## Arabidopsis thaliana FTSHI4 (Probable inactive ATP-dependent zinc metalloprotease FTSHI 4, chloroplastic)

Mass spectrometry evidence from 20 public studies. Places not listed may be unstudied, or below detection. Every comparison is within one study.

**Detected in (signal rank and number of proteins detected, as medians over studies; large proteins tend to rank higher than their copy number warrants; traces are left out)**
rosette — rank 2000 of 4600 (2 studies, 1900 to 2000)
shoot — rank 2100 of 5200 (4 studies, 1600 to 2700)
seedling — rank 2500 of 4700 (7 studies, 1800 to 3200)
whole plant — rank 4400 of 8500 (2 studies, 4300 to 4400)
root — rank 4500 of 7600 (3 studies, 3400 to 5100)
seed — rank 5200 of 7800 (1 study)

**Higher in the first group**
pNHP1 line vs wild type [leaves of 28-day-old Arabidopsis thaliana plants]: quantified only in pNHP1 (n=3)
pNHP2 line vs wild type [leaves of 28-day-old Arabidopsis thaliana plants]: quantified only in pNHP2 (n=3)
24 h white light vs 0 h (etiolated) [whole seedlings of Arabidopsis thaliana Col-0 grown 3 days in the dark]: 3x (n=3)
72 h white light vs 0 h (etiolated) [whole seedlings of Arabidopsis thaliana Col-0 grown 3 days in the dark]: 4.4x (n=3)
96 h white light vs 0 h (etiolated) [whole seedlings of Arabidopsis thaliana Col-0 grown 3 days in the dark]: 4.2x (n=3)

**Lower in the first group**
carbon starvation vs control with carbon [Arabidopsis thaliana Col-0 plants]: 1.7x (n=4)
nitrogen starvation vs control with nitrogen [Arabidopsis thaliana Col-0 plants]: quantified only in control (n=4)
carbon starvation vs control with carbon, in atg5 knockout [Arabidopsis thaliana plants]: 4.3x (n=4)
carbon starvation vs control with carbon, in atg8 nine-gene mutant [Arabidopsis thaliana plants]: quantified only in atg8 control (n=4)

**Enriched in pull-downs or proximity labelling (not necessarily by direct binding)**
Tic22-TurboID vs no TurboID, Col-0, high light [streptavidin pull-downs of biotinylated proteins from leaves of Arabidopsis thaliana plants]: 5.2x (n=3)
YFP-RH3 pull-down vs untransformed control, Pst DC3000 (HopZ1a) inoculated [anti-GFP pull-downs from leaves of adult Arabidopsis thaliana plants inoculated with Pseudomonas syringae pv. tomato DC3000 (HopZ1a)]: 4.1x (n=3)